== Lipid species in the liver of male C57BL/6J mice fed a low fat diet ==

Male C57BL/6J mice were kept on a low fat diet with vehicle for 24 weeks. Their livers were freeze-clamped, and lipids were extracted and measured by reversed-phase LC-MS in positive mode. The animals served as the lean reference group in a study of dietary serine/glycine restriction and myriocin, an inhibitor of serine palmitoyltransferase, the first enzyme of sphingolipid synthesis.

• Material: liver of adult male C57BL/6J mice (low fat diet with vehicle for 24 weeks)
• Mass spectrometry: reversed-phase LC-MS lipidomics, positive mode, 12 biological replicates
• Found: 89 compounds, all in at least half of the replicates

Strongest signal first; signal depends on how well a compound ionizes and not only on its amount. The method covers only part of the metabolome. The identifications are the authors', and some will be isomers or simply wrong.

1. TG 52:2
2. TG 52:3
3. TG 50:2
4. TG 50:3
5. TG 52:4
6. PC 34:1
7. TG 54:2
8. PC 34:2
9. TG 50:1
10. TG 52:1
11. PC 36:2
12. TG 48:2
13. PC 36:1
14. TG 54:1
15. PE 38:4
16. TG 48:1
17. DG 34:1
18. TG 48:3
19. PE 36:4
20. SM 40:1
21. DG 34:2
22. PE 38:5
23. TG 50:0
24. TG 48:0
25. SM 34:1
26. PC 34:0
27. DG 32:1
28. PE 36:2
29. TG 52:0
30. PE 36:3
31. PE 34:2
32. PC 33:1
33. SM 38:1
34. PC O-34:1
35. PE 34:1
36. TG 44:1
37. Cer 18:1;O2/22:0
38. Cer 18:1;O2/24:1
39. PC 38:1
40. TG 47:1
41. TG 47:2
42. PE 38:3
43. Cer 18:1;O2/24:0
44. TG 46:0
45. PE 36:1
46. SM 36:1
47. TG 44:2
48. TG 49:0
49. DG 32:0
50. TG 54:0
51. PE 32:1
52. SM 34:0
53. Cer 18:1;O2/22:1
54. TG 47:0
55. Cer 18:1;O2/23:0
56. SM 33:1
57. SM 40:0
58. PC 37:1
59. Cer 18:1;O2/20:0
60. DG 35:2
61. SM 34:2
62. TG 45:1
63. TG 44:0
64. DG 34:0
65. TG 51:0
66. DG 33:1
67. PC 33:0
68. Cer 18:1;O2/16:0
69. Cer 18:0;O2/22:0
70. Cer 18:0;O2/24:1
71. Cer 18:1;O2/18:0
72. PE 38:1
73. DG 35:1
74. SM 35:1
75. PC 36:0
76. SM 38:2
77. SM 32:1
78. Cer 18:0;O2/24:0
79. SM 36:0
80. TG 56:0
81. SM 38:0
82. Cer 18:0;O/22:0
83. PE 34:0
84. SM 36:2
85. PE 32:0
86. Cer 18:0;O2/20:0
87. Cer 18:0;O/24:0
88. Cer 18:0;O2/18:0
89. Cer 18:0;O/20:0

Triglycerides such as TG 52:2, 52:3 and 50:2 give the strongest signals, and the common phosphatidylcholines PC 34:1 and 34:2 are also among the strongest. This fits a liver storing neutral fat, but ionisation efficiency differs between lipid classes, so signal is not a direct measure of amount. Species written with a single hydroxyl, such as Cer 18:0;O/22:0, are 1-deoxydihydroceramides, and they sit near the bottom of the list.